# 2-oxoisovalerate dehydrogenase subunit alpha (bckdha), Xenopus tropicalis

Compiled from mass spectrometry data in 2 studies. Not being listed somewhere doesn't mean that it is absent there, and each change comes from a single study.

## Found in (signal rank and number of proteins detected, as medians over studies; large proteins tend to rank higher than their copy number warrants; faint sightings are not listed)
  toe tip [#1200 of 2300 (1 study)]
  embryo [#1200 of 1900 (1 study)]
  toe tip with claw [#1500 of 2100 (1 study)]